hsp90ab1 (Heat shock cognate protein HSP 90-beta) in Xenopus laevis [Q6AZV1]

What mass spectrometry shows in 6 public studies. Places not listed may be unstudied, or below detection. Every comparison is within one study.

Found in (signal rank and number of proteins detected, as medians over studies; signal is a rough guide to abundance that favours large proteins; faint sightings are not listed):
* D11 blastomere | rank 38 of 430 (1 study)
* oocytes | rank 330 of 5100 (1 study)
* animal cap blastomeres | rank 300 of 740 (1 study)

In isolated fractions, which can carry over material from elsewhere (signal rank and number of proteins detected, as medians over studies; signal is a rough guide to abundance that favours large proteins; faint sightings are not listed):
* D11 blastomere, aspirated subcellular portion | rank 22 of 1200 (1 study)
* egg extract, chromatin | rank 200 of 760 (2 studies, 73 to 320)
* egg extract, sucrose gradient fraction | rank 370 of 2000 (1 study)

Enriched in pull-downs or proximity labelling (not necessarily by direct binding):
* antibody pull-downs from Xenopus laevis egg extract | SCAI-N antibody pull-down vs control IgG | 2.5× (n=4)